== Drosophila melanogaster Ddx1, ATP-dependent RNA helicase Ddx1 [Q9VNV3] ==

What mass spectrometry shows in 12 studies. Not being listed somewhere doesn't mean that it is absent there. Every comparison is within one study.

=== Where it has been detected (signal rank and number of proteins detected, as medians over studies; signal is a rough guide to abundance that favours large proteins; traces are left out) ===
testis — no. 1100 of 5700 (1 study)
preblastoderm embryo extract — no. 930 of 2500 (1 study)
embryo — no. 820 of 1600 (1 study)
prepupa — no. 1900 of 6900 (1 study)
S2R+ cells — no. 1600 of 4200 (1 study)
head — no. 2600 of 5800 (2 studies, 2400 to 2900)
larva — no. 2700 of 5100 (2 studies, 2100 to 3300)

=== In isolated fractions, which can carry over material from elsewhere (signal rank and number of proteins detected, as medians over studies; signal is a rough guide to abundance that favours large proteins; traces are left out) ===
L2-4 cells, chromatin — no. 510 of 3400 (1 study)
embryo, nucleus — no. 800 of 3600 (1 study)

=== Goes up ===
dissected guts of adult male Drosophila melanogaster | P. entomophila infection (6 h) vs uninfected | 2-fold (n=5)
dissected guts of adult male Drosophila melanogaster | P. entomophila infection (16 h) vs uninfected | 2-fold (n=5)
dissected guts of adult female Drosophila melanogaster | P. entomophila infection (16 h) vs uninfected | 2-fold (n=5)

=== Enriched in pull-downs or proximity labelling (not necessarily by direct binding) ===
oligo-dT polyA+ RNA pull-downs from Drosophila S2 cells | UV crosslinked vs non-crosslinked | quantified only in UV (n=3)
oligo-dT polyA+ RNA pull-downs from Drosophila S2 cells | formaldehyde crosslinked vs non-crosslinked | 8.1-fold (n=3)